I79_021315 (BAG family molecular chaperone regulator 3), Cricetulus griseus

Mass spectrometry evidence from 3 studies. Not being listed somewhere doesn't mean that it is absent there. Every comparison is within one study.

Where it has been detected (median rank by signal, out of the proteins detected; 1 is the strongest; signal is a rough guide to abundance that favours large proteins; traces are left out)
- CHO cells: no. 220 of 1100 (1 study)
- CHO-K1 cells: no. 410 of 910 (1 study)

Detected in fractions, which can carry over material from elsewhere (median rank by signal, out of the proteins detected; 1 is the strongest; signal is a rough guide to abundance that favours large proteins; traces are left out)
- CHO cells, subcellular fractions pooled: no. 820 of 4600 (1 study)